Title: eif4g1.S – Eukaryotic Translation initiation factor 4 gamma, 1 S homeolog isoform X2 in Xenopus laevis

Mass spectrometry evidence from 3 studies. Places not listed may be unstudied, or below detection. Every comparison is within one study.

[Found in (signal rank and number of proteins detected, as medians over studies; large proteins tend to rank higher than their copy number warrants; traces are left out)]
* oocytes; no. 450 of 5100 (1 study)

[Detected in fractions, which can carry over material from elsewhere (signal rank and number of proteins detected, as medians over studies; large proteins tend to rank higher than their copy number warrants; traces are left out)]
* D11 blastomere, aspirated subcellular portion; no. 300 of 1200 (1 study)
* egg extract, sucrose gradient fraction; no. 400 of 2000 (1 study)